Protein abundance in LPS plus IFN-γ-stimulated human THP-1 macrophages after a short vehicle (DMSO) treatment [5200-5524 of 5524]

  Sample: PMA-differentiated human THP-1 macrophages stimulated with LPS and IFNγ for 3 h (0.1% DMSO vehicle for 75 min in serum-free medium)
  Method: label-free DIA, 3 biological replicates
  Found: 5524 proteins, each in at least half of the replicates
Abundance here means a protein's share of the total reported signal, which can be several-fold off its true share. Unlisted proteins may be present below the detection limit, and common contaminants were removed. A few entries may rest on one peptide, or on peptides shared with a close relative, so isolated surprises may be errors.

  DTWD1 – tRNA-uridine aminocarboxypropyltransferase 1 | 1.9 ppm
  MOCS3 – Adenylyltransferase and sulfurtransferase MOCS3 | 1.9 ppm
  SLC25A36 – Solute carrier family 25 member 36 | 1.9 ppm
  ADNP2 – Activity-dependent neuroprotector homeobox protein 2 | 1.8 ppm
  CEP135 – Centrosomal protein of 135 kDa | 1.8 ppm
  PSMC3IP – Homologous-pairing protein 2 homolog | 1.8 ppm
  SPTY2D1 – Protein SPT2 homolog | 1.8 ppm
  TADA2B – Transcriptional adapter 2-beta | 1.8 ppm, found in 2 of 3
  HIVEP2 – Transcription factor HIVEP2 | 1.8 ppm
  CSNK1G1 – Casein kinase I isoform gamma-1 | 1.8 ppm, found in 2 of 3
  CEP192 – Centrosomal protein of 192 kDa | 1.8 ppm
  PACS2 – Phosphofurin acidic cluster sorting protein 2 | 1.8 ppm
  C1orf174 – UPF0688 protein C1orf174 | 1.8 ppm
  FBRS – Probable fibrosin-1 | 1.8 ppm
  AP5B1 – AP-5 complex subunit beta-1 | 1.8 ppm
  METTL15 – 12S rRNA N(4)-cytidine methyltransferase METTL15 | 1.8 ppm
  UNC13B – Protein unc-13 homolog B | 1.8 ppm
  SPECC1L – Cytospin-A | 1.7 ppm, found in 2 of 3
  VAT1L – Synaptic vesicle membrane protein VAT-1 homolog-like | 1.7 ppm
  EHBP1 – EH domain-binding protein 1 | 1.7 ppm
  ZFAND1 – AN1-type zinc finger protein 1 | 1.7 ppm
  SLC25A52 – Mitochondrial nicotinamide adenine dinucleotide transporter SLC25A52 | 1.7 ppm
  CLDN23 – Claudin-23 | 1.7 ppm
  MSL1 – Male-specific lethal 1 homolog | 1.7 ppm
  SMTN – Smoothelin | 1.7 ppm
  PRPF18 – Pre-mRNA-splicing factor 18 | 1.7 ppm, found in 2 of 3
  EDEM2 – ER degradation-enhancing alpha-mannosidase-like protein 2 | 1.7 ppm
  MAPK12 – Mitogen-activated protein kinase 12 | 1.7 ppm
  SYTL3 – Synaptotagmin-like protein 3 | 1.7 ppm, found in 2 of 3
  ZNF267 – Zinc finger protein 267 | 1.7 ppm
  ZBTB48 – Zinc finger and BTB domain-containing protein 48 | 1.7 ppm
  CEMIP2 – Cell surface hyaluronidase CEMIP2 | 1.7 ppm
  ARL2BP – ADP-ribosylation factor-like protein 2-binding protein | 1.7 ppm
  ZNF451 – E3 SUMO-protein ligase ZNF451 | 1.7 ppm
  CEP78 – Centrosomal protein of 78 kDa | 1.7 ppm
  THNSL1 – Threonine synthase-like 1 | 1.7 ppm, found in 2 of 3
  C5orf24 – UPF0461 protein C5orf24 | 1.7 ppm
  TANGO6 – Transport and Golgi organization protein 6 homolog | 1.7 ppm
  ALG14 – UDP-N-acetylglucosamine transferase subunit ALG14 | 1.7 ppm, found in 2 of 3
  PHC3 – Polyhomeotic-like protein 3 | 1.6 ppm
  C1orf21 – Uncharacterized protein C1orf21 | 1.6 ppm
  POLR3F – DNA-directed RNA polymerase III subunit RPC6 | 1.6 ppm
  PAXIP1 – PAX-interacting protein 1 | 1.6 ppm
  PARD6B – Partitioning defective 6 homolog beta | 1.6 ppm, found in 2 of 3
  CUTC – Copper homeostasis protein cutC homolog | 1.6 ppm
  GRK3 – G protein-coupled receptor kinase 3 | 1.6 ppm, found in 2 of 3
  FBXO28 – F-box only protein 28 | 1.6 ppm
  ZBTB10 – Zinc finger and BTB domain-containing protein 10 | 1.6 ppm, found in 2 of 3
  PRR12 – Proline-rich protein 12 | 1.6 ppm
  CNTRL – Centriolin | 1.6 ppm
  ABL1 – Tyrosine-protein kinase ABL1 | 1.6 ppm
  MINK1 – Misshapen-like kinase 1 | 1.6 ppm
  MAP2K5 – Dual specificity mitogen-activated protein kinase kinase 5 | 1.6 ppm
  PBX3 – Pre-B-cell leukemia transcription factor 3 | 1.6 ppm
  STK17A – Serine/threonine-protein kinase 17A | 1.6 ppm, found in 2 of 3
  BIRC2 – Baculoviral IAP repeat-containing protein 2 | 1.6 ppm
  PKNOX1 – Homeobox protein PKNOX1 | 1.6 ppm
  ERC1 – ELKS/Rab6-interacting/CAST family member 1 | 1.6 ppm
  BORCS6 – BLOC-1-related complex subunit 6 | 1.6 ppm
  SSH1 – Protein phosphatase Slingshot homolog 1 | 1.6 ppm
  TMTC3 – Protein O-mannosyl-transferase TMTC3 | 1.6 ppm
  SPIRE1 – Protein spire homolog 1 | 1.6 ppm, found in 2 of 3
  PPM1L – Protein phosphatase 1L | 1.6 ppm, found in 2 of 3
  IGFLR1 – IGF-like family receptor 1 | 1.6 ppm
  ZBTB11 – Zinc finger and BTB domain-containing protein 11 | 1.6 ppm
  ALS2 – Alsin | 1.6 ppm
  KSR1 – Kinase suppressor of Ras 1 | 1.6 ppm
  INTS15 – Integrator complex subunit 15 | 1.6 ppm
  ZNF574 – Zinc finger protein 574 | 1.5 ppm
  TENT4B – Terminal nucleotidyltransferase 4B | 1.5 ppm
  SIPA1L3 – Signal-induced proliferation-associated 1-like protein 3 | 1.5 ppm
  PTPN18 – Tyrosine-protein phosphatase non-receptor type 18 | 1.5 ppm
  ABL2 – Tyrosine-protein kinase ABL2 | 1.5 ppm
  DUS2 – tRNA-dihydrouridine(20) synthase [NAD(P)+]-like | 1.5 ppm
  BRCA1 – Breast cancer type 1 susceptibility protein | 1.5 ppm
  CGREF1 – Cell growth regulator with EF hand domain protein 1 | 1.5 ppm
  EIF2AK4 – eIF-2-alpha kinase GCN2 | 1.5 ppm, found in 2 of 3
  ISCA2 – Iron-sulfur cluster assembly 2 homolog, mitochondrial | 1.5 ppm
  CROT – Peroxisomal carnitine O-octanoyltransferase | 1.5 ppm, found in 2 of 3
  ZFP36 – mRNA decay activator protein ZFP36 | 1.5 ppm
  ZBTB33 – Transcriptional regulator Kaiso | 1.5 ppm
  PASK – PAS domain-containing serine/threonine-protein kinase | 1.5 ppm
  UNG – Uracil-DNA glycosylase | 1.5 ppm, found in 2 of 3
  NUDT7 – Peroxisomal coenzyme A diphosphatase NUDT7 | 1.5 ppm
  NAV3 – Neuron navigator 3 | 1.5 ppm
  PSMF1 – Proteasome inhibitor PI31 subunit | 1.5 ppm
  SKA3 – Spindle and kinetochore-associated protein 3 | 1.5 ppm
  AGGF1 – Angiogenic factor with G patch and FHA domains 1 | 1.5 ppm
  SCML2 – Sex comb on midleg-like protein 2 | 1.4 ppm
  KCMF1 – E3 ubiquitin-protein ligase KCMF1 | 1.4 ppm
  ADAP2 – Arf-GAP with dual PH domain-containing protein 2 | 1.4 ppm, found in 2 of 3
  ZBTB21 – Zinc finger and BTB domain-containing protein 21 | 1.4 ppm
  SAP30 – Histone deacetylase complex subunit SAP30 | 1.4 ppm, found in 2 of 3
  TTC39C – Tetratricopeptide repeat protein 39C | 1.4 ppm
  LATS1 – Serine/threonine-protein kinase LATS1 | 1.4 ppm
  MTF1 – Metal regulatory transcription factor 1 | 1.4 ppm
  PHLPP1 – PH domain leucine-rich repeat-containing protein phosphatase 1 | 1.4 ppm
  CCR1 – C-C chemokine receptor type 1 | 1.4 ppm, found in 2 of 3
  AP1S1 – AP-1 complex subunit sigma-1A | 1.4 ppm
  KANSL3 – KAT8 regulatory NSL complex subunit 3 | 1.4 ppm
  ITPKB – Inositol-trisphosphate 3-kinase B | 1.4 ppm
  WDR83 – WD repeat domain-containing protein 83 | 1.4 ppm, found in 2 of 3
  BCL6 – B-cell lymphoma 6 protein | 1.4 ppm
  C15orf39 – Uncharacterized protein C15orf39 | 1.4 ppm
  UBR3 – E3 ubiquitin-protein ligase UBR3 | 1.4 ppm
  KIF3B – Kinesin-like protein KIF3B | 1.4 ppm
  MAP3K2 – Mitogen-activated protein kinase kinase kinase 2 | 1.4 ppm, found in 2 of 3
  SYTL1 – Synaptotagmin-like protein 1 | 1.3 ppm
  PLS3 – Plastin-3 | 1.3 ppm
  RNF135 – E3 ubiquitin-protein ligase RNF135 | 1.3 ppm, found in 2 of 3
  PIK3R5 – Phosphoinositide 3-kinase regulatory subunit 5 | 1.3 ppm
  PIPOX – Peroxisomal sarcosine oxidase | 1.3 ppm
  DGKQ – Diacylglycerol kinase theta | 1.3 ppm, found in 2 of 3
  NRBP2 – Nuclear receptor-binding protein 2 | 1.3 ppm
  MTFMT – Methionyl-tRNA formyltransferase, mitochondrial | 1.3 ppm
  KIF1B – Kinesin-like protein KIF1B | 1.3 ppm
  RPS6KA4 – Ribosomal protein S6 kinase alpha-4 | 1.3 ppm, found in 2 of 3
  FBXO6 – F-box only protein 6 | 1.3 ppm
  KLHL42 – Kelch-like protein 42 | 1.3 ppm
  TPST1 – Protein-tyrosine sulfotransferase 1 | 1.3 ppm
  SLC35B3 – Adenosine 3'-phospho 5'-phosphosulfate transporter 2 | 1.3 ppm
  INPP4A – Inositol polyphosphate-4-phosphatase type I A | 1.3 ppm
  LPIN2 – Phosphatidate phosphatase LPIN2 | 1.3 ppm
  ZFC3H1 – Zinc finger C3H1 domain-containing protein | 1.3 ppm
  YEATS4 – YEATS domain-containing protein 4 | 1.3 ppm
  ABAT – 4-aminobutyrate aminotransferase, mitochondrial | 1.2 ppm
  HRH1 – Histamine H1 receptor | 1.2 ppm
  KDM6A – Lysine-specific demethylase 6A | 1.2 ppm
  MDFIC – MyoD family inhibitor domain-containing protein | 1.2 ppm
  PBX2 – Pre-B-cell leukemia transcription factor 2 | 1.2 ppm
  TBC1D7 – TBC1 domain family member 7 | 1.2 ppm
  KDM1B – Lysine-specific histone demethylase 2 | 1.1 ppm
  PRRC2B – Protein PRRC2B | 1.1 ppm
  TFPT – TCF3 fusion partner | 1.1 ppm
  OSBPL5 – Oxysterol-binding protein-related protein 5 | 1.1 ppm
  KMT2D – Histone-lysine N-methyltransferase 2D | 1.1 ppm
  SECISBP2L – Selenocysteine insertion sequence-binding protein 2-like | 1.1 ppm
  SGO2 – Shugoshin 2 | 1.1 ppm
  SPINDOC – Spindlin interactor and repressor of chromatin-binding protein | 1.1 ppm
  MAP1B – Microtubule-associated protein 1B | 1.1 ppm
  DIAPH3 – Protein diaphanous homolog 3 | 1.1 ppm
  MARF1 – Meiosis regulator and mRNA stability factor 1 | 1.1 ppm, found in 2 of 3
  HELB – DNA helicase B | 1.1 ppm
  VPS13D – Intermembrane lipid transfer protein VPS13D | 1 ppm
  BICRAL – BRD4-interacting chromatin-remodeling complex-associated protein-like | 1 ppm
  MED9 – Mediator of RNA polymerase II transcription subunit 9 | 1 ppm
  TMEM143 – Transmembrane protein 143 | 1 ppm, found in 2 of 3
  SESTD1 – SEC14 domain and spectrin repeat-containing protein 1 | 1 ppm
  ZNF276 – Zinc finger protein 276 | 1 ppm
  PARVB – Beta-parvin | 1 ppm
  USP32 – Ubiquitin carboxyl-terminal hydrolase 32 | 0.99 ppm
  SHPRH – E3 ubiquitin-protein ligase SHPRH | 0.98 ppm
  BUB1 – Mitotic checkpoint serine/threonine-protein kinase BUB1 | 0.97 ppm, found in 2 of 3
  DST – Dystonin | 0.95 ppm
  FLCN – Folliculin | 0.94 ppm
  ITGA1 – Integrin alpha-1 | 0.94 ppm
  P4HA2 – Prolyl 4-hydroxylase subunit alpha-2 | 0.93 ppm
  MAP3K1 – Mitogen-activated protein kinase kinase kinase 1 | 0.92 ppm
  TTC39B – Tetratricopeptide repeat protein 39B | 0.92 ppm, found in 2 of 3
  ABRAXAS1 – BRCA1-A complex subunit Abraxas 1 | 0.91 ppm
  PTGER4 – Prostaglandin E2 receptor EP4 subtype | 0.91 ppm
  SHOX2 – Short stature homeobox protein 2 | 0.9 ppm
  OTUD7B – OTU domain-containing protein 7B | 0.9 ppm
  ABHD2 – Monoacylglycerol lipase ABHD2 | 0.88 ppm
  CEP170B – Centrosomal protein of 170 kDa protein B | 0.88 ppm
  ACTR5 – Actin-related protein 5 | 0.88 ppm
  CLIP2 – CAP-Gly domain-containing linker protein 2 | 0.88 ppm
  SH2B3 – SH2B adapter protein 3 | 0.88 ppm
  MAP10 – Microtubule-associated protein 10 | 0.86 ppm
  TRMU – Mitochondrial tRNA-specific 2-thiouridylase 1 | 0.84 ppm
  DCAF16 – DDB1- and CUL4-associated factor 16 | 0.84 ppm, found in 2 of 3
  CENPL – Centromere protein L | 0.84 ppm
  ZNF654 – Zinc finger protein 654 | 0.84 ppm
  ZC3H8 – Zinc finger CCCH domain-containing protein 8 | 0.83 ppm
  TMF1 – TATA element modulatory factor | 0.83 ppm
  MSR1 – Macrophage scavenger receptor types I and II | 0.83 ppm
  RTL8C – Retrotransposon Gag-like protein 8C | 0.82 ppm, found in 2 of 3
  ZFYVE1 – Zinc finger FYVE domain-containing protein 1 | 0.82 ppm
  NCOA4 – Nuclear receptor coactivator 4 | 0.82 ppm
  CLEC16A – Protein CLEC16A | 0.82 ppm, found in 2 of 3
  THADA – tRNA (32-2'-O)-methyltransferase regulator THADA | 0.81 ppm
  DNAJC25 – DnaJ homolog subfamily C member 25 | 0.81 ppm
  CENPS – Centromere protein S | 0.81 ppm
  STARD13 – StAR-related lipid transfer protein 13 | 0.81 ppm, found in 2 of 3
  KDM5A – Lysine-specific demethylase 5A | 0.81 ppm
  BRAP – BRCA1-associated protein | 0.8 ppm
  OSGEPL1 – tRNA N6-adenosine threonylcarbamoyltransferase, mitochondrial | 0.8 ppm, found in 2 of 3
  PM20D2 – Xaa-Arg dipeptidase | 0.79 ppm
  FCHSD2 – F-BAR and double SH3 domains protein 2 | 0.78 ppm
  CHEK1 – Serine/threonine-protein kinase Chk1 | 0.78 ppm
  PHF2 – Lysine-specific demethylase PHF2 | 0.78 ppm
  SIPA1L1 – Signal-induced proliferation-associated 1-like protein 1 | 0.77 ppm
  SECISBP2 – Selenocysteine insertion sequence-binding protein 2 | 0.76 ppm
  ABHD5 – 1-acylglycerol-3-phosphate O-acyltransferase ABHD5 | 0.75 ppm
  SUPT20H – Transcription factor SPT20 homolog | 0.75 ppm
  ARFIP2 – Arfaptin-2 | 0.74 ppm
  HPSE – Heparanase | 0.74 ppm, found in 2 of 3
  HPS4 – BLOC-3 complex member HPS4 | 0.74 ppm
  MKRN1 – E3 ubiquitin-protein ligase makorin-1 | 0.74 ppm
  ZNF609 – Zinc finger protein 609 | 0.72 ppm, found in 2 of 3
  HEATR5A – HEAT repeat-containing protein 5A | 0.72 ppm, found in 2 of 3
  TSSC4 – U5 small nuclear ribonucleoprotein TSSC4 | 0.72 ppm, found in 2 of 3
  B3GALT6 – Beta-1,3-galactosyltransferase 6 | 0.71 ppm
  HMSD – Serpin-like protein HMSD | 0.71 ppm, found in 2 of 3
  RBL2 – Retinoblastoma-like protein 2 | 0.7 ppm, found in 2 of 3
  CASKIN2 – Caskin-2 | 0.7 ppm
  CENPU – Centromere protein U | 0.7 ppm
  NEK1 – Serine/threonine-protein kinase Nek1 | 0.66 ppm
  MTIF3 – Translation initiation factor IF-3, mitochondrial | 0.66 ppm
  GAPT – Protein GAPT | 0.65 ppm
  APC – Adenomatous polyposis coli protein | 0.65 ppm
  DGCR8 – Microprocessor complex subunit DGCR8 | 0.64 ppm
  DSN1 – Kinetochore-associated protein DSN1 homolog | 0.63 ppm
  TDRKH – Tudor and KH domain-containing protein | 0.62 ppm
  NKAPD1 – Uncharacterized protein NKAPD1 | 0.62 ppm
  KMT2B – Histone-lysine N-methyltransferase 2B | 0.61 ppm
  MED26 – Mediator of RNA polymerase II transcription subunit 26 | 0.6 ppm, found in 2 of 3
  ZBTB17 – Zinc finger and BTB domain-containing protein 17 | 0.6 ppm
  IFT74 – Intraflagellar transport protein 74 homolog | 0.59 ppm
  TLE4 – Transducin-like enhancer protein 4 | 0.59 ppm
  TSPAN14 – Tetraspanin-14 | 0.58 ppm
  TLN2 – Talin-2 | 0.57 ppm
  KDM3A – Lysine-specific demethylase 3A | 0.57 ppm
  FANCA – Fanconi anemia group A protein | 0.57 ppm
  DAPP1 – Dual adapter for phosphotyrosine and 3-phosphotyrosine and 3-phosphoinositide | 0.57 ppm
  PIGR – Polymeric immunoglobulin receptor | 0.56 ppm
  TBC1D8B – TBC1 domain family member 8B | 0.56 ppm
  MED31 – Mediator of RNA polymerase II transcription subunit 31 | 0.55 ppm
  XPO6 – Exportin-6 | 0.54 ppm, found in 2 of 3
  INPP5K – Inositol polyphosphate 5-phosphatase K | 0.54 ppm, found in 2 of 3
  FOXP1 – Forkhead box protein P1 | 0.54 ppm
  HCFC2 – Host cell factor 2 | 0.51 ppm
  KATNB1 – Katanin p80 WD40 repeat-containing subunit B1 | 0.5 ppm
  BCL7A – B-cell CLL/lymphoma 7 protein family member A | 0.49 ppm
  ELF2 – ETS-related transcription factor Elf-2 | 0.48 ppm
  RGS3 – Regulator of G-protein signaling 3 | 0.48 ppm
  TP53I11 – Tumor protein p53-inducible protein 11 | 0.47 ppm, found in 2 of 3
  SENP8 – Sentrin-specific protease 8 | 0.46 ppm
  GOLGA8O/GOLGA8N/GOLGA8Q – Golgin subfamily A member 8O | 0.46 ppm
  KANSL1 – KAT8 regulatory NSL complex subunit 1 | 0.46 ppm
  ZNF428 – Zinc finger protein 428 | 0.45 ppm
  ADGRA2 – Adhesion G protein-coupled receptor A2 | 0.45 ppm
  NPRL2 – GATOR1 complex protein NPRL2 | 0.45 ppm
  TEPSIN – AP-4 complex accessory subunit Tepsin | 0.45 ppm
  ATXN7L3 – Ataxin-7-like protein 3 | 0.44 ppm
  TRAM1 – Translocating chain-associated membrane protein 1 | 0.44 ppm
  PLEKHG2 – Pleckstrin homology domain-containing family G member 2 | 0.43 ppm, found in 2 of 3
  MYO19 – Unconventional myosin-XIX | 0.43 ppm
  DNAJB9 – DnaJ homolog subfamily B member 9 | 0.43 ppm
  BCL2 – Apoptosis regulator Bcl-2 | 0.43 ppm
  C2CD2 – C2 domain-containing protein 2 | 0.4 ppm
  AREL1 – Apoptosis-resistant E3 ubiquitin protein ligase 1 | 0.4 ppm
  TRPT1 – tRNA 2'-phosphotransferase 1 | 0.39 ppm
  RUBCN – Run domain Beclin-1-interacting and cysteine-rich domain-containing protein | 0.37 ppm
  PDCL – Phosducin-like protein | 0.36 ppm
  ITFG2 – KICSTOR complex protein ITFG2 | 0.36 ppm
  QSER1 – Glutamine and serine-rich protein 1 | 0.36 ppm
  CHSY1 – Chondroitin sulfate synthase 1 | 0.36 ppm, found in 2 of 3
  CRADD – Death domain-containing protein CRADD | 0.35 ppm
  ZNF668 – Zinc finger protein 668 | 0.35 ppm, found in 2 of 3
  TEC – Tyrosine-protein kinase Tec | 0.35 ppm
  TSHZ3 – Teashirt homolog 3 | 0.34 ppm, found in 2 of 3
  TMEM51 – Transmembrane protein 51 | 0.33 ppm
  CENPE – Centromere-associated protein E | 0.33 ppm
  STIM2 – Stromal interaction molecule 2 | 0.33 ppm, found in 2 of 3
  NOD2 – Nucleotide-binding oligomerization domain-containing protein 2 | 0.31 ppm
  CACUL1 – CDK2-associated and cullin domain-containing protein 1 | 0.31 ppm, found in 2 of 3
  ARHGAP11A – Rho GTPase-activating protein 11A | 0.3 ppm
  UBP1 – Upstream-binding protein 1 | 0.3 ppm
  NDST1 – Bifunctional heparan sulfate N-deacetylase/N-sulfotransferase 1 | 0.3 ppm
  SLC26A6 – Solute carrier family 26 member 6 | 0.29 ppm
  EPHB3 – Ephrin type-B receptor 3 | 0.28 ppm
  AFDN – Afadin | 0.28 ppm
  TATDN2 – 3'-5' RNA nuclease TATDN2 | 0.28 ppm
  BOLA3 – BolA-like protein 3 | 0.27 ppm
  FLYWCH1 – FLYWCH-type zinc finger-containing protein 1 | 0.27 ppm
  WDR62 – WD repeat-containing protein 62 | 0.27 ppm
  SPRED2 – Sprouty-related, EVH1 domain-containing protein 2 | 0.26 ppm
  RFXAP – Regulatory factor X-associated protein | 0.26 ppm
  FAHD2B – Oxaloacetate tautomerase FAHD2B, mitochondrial | 0.26 ppm, found in 2 of 3
  RWDD3 – RWD domain-containing protein 3 | 0.26 ppm
  USP46 – Ubiquitin carboxyl-terminal hydrolase 46 | 0.25 ppm, found in 2 of 3
  FEM1B – Protein fem-1 homolog B | 0.25 ppm, found in 2 of 3
  SH3PXD2A – SH3 and PX domain-containing protein 2A | 0.24 ppm, found in 2 of 3
  RNASEH1 – Ribonuclease H1 | 0.23 ppm
  SMURF2 – E3 ubiquitin-protein ligase SMURF2 | 0.23 ppm
  KDM4C – Lysine-specific demethylase 4C | 0.23 ppm
  PAPOLG – Poly(A) polymerase gamma | 0.22 ppm
  CRTC3 – CREB-regulated transcription coactivator 3 | 0.22 ppm
  CA3 – Carbonic anhydrase 3 | 0.22 ppm
  CCRL2 – C-C chemokine receptor-like 2 | 0.22 ppm
  ZNF274 – Neurotrophin receptor-interacting factor homolog | 0.22 ppm
  LILRA2 – Leukocyte immunoglobulin-like receptor subfamily A member 2 | 0.2 ppm
  ZNF316 – Zinc finger protein 316 | 0.2 ppm
  FHIP2B – FHF complex subunit HOOK-interacting protein 2B | 0.2 ppm
  FAM111B – Serine protease FAM111B | 0.19 ppm
  ZC3H12C – Probable ribonuclease ZC3H12C | 0.19 ppm
  MEGF8 – Multiple epidermal growth factor-like domains protein 8 | 0.19 ppm
  PRDM2 – PR domain zinc finger protein 2 | 0.19 ppm
  SCYL3 – Protein-associating with the carboxyl-terminal domain of ezrin | 0.19 ppm, found in 2 of 3
  SLC23A2 – Solute carrier family 23 member 2 | 0.18 ppm
  FOXP4 – Forkhead box protein P4 | 0.18 ppm
  ZFX – Zinc finger X-chromosomal protein | 0.18 ppm, found in 2 of 3
  RGPD2/RGPD1 – RANBP2-like and GRIP domain-containing protein 2 | 0.18 ppm
  GRPEL2 – GrpE protein homolog 2, mitochondrial | 0.17 ppm
  SNAP47 – Synaptosomal-associated protein 47 | 0.16 ppm
  PPP3CB – Serine/threonine-protein phosphatase 2B catalytic subunit beta isoform | 0.16 ppm, found in 2 of 3
  MRTFB – Myocardin-related transcription factor B | 0.15 ppm
  ABCD4 – Lysosomal cobalamin transporter ABCD4 | 0.14 ppm, found in 2 of 3
  EVI5 – Ecotropic viral integration site 5 protein homolog | 0.13 ppm, found in 2 of 3
  KANSL2 – KAT8 regulatory NSL complex subunit 2 | 0.13 ppm
  ANKRD11 – Ankyrin repeat domain-containing protein 11 | 0.13 ppm
  ZHX3 – Zinc fingers and homeoboxes protein 3 | 0.13 ppm, found in 2 of 3
  RBSN – Rabenosyn-5 | 0.12 ppm
  SNX10 – Sorting nexin-10 | 0.098 ppm
  IFT88 – Intraflagellar transport protein 88 homolog | 0.083 ppm
  SP9 – Transcription factor Sp9 | 0.083 ppm, found in 2 of 3
  SOWAHC – Ankyrin repeat domain-containing protein SOWAHC | 0.082 ppm, found in 2 of 3
  AHDC1 – Transcription factor Gibbin | 0.076 ppm
  RECQL5 – ATP-dependent DNA helicase Q5 | 0.059 ppm, found in 2 of 3
  SNRK – SNF-related serine/threonine-protein kinase | 0.028 ppm, found in 2 of 3
  RWDD2B – RWD domain-containing protein 2B | 0.026 ppm, found in 2 of 3
  EPG5 – Ectopic P granules protein 5 homolog | 0.024 ppm, found in 2 of 3
  NHS – Actin remodeling regulator NHS | 0.018 ppm
  CCNC – Cyclin-C | 0.012 ppm, found in 2 of 3